Gallus gallus ANP32E Acidic leucine-rich nuclear phosphoprotein 32 family member E

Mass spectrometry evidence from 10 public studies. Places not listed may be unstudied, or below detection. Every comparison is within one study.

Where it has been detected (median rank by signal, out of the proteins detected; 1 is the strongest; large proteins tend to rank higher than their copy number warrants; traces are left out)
  midbrain [#450 of 5800 (1 study)]
  DT40 cells [#490 of 5100 (2 studies, 420 to 560)]
  chondrogenic micromass culture [#570 of 5900 (1 study)]
  brain [#680 of 6300 (1 study)]
  DF-1 cells [#660 of 2800 (1 study)]
  liver [#990 of 5300 (1 study)]
  DF-1 cells (Gallus gallus with Infectious bursal disease virus) [#760 of 2900 (1 study)]
  bursa of Fabricius (Gallus gallus with Reticuloendotheliosis virus) [#1500 of 5600 (1 study)]
  embryonic fibroblasts [#1500 of 2300 (1 study)]

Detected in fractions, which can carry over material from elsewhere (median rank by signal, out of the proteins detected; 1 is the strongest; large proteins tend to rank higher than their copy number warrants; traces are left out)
  DT40 cells, chromatin [#510 of 4200 (1 study)]

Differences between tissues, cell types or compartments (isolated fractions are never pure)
  migrasomes (collagen) vs cell body [Gallus gallus embryo cells]: 1.8x lower (n=3)
  migrasomes (trypsin) vs cell body [Gallus gallus embryo cells]: 2x lower (n=2)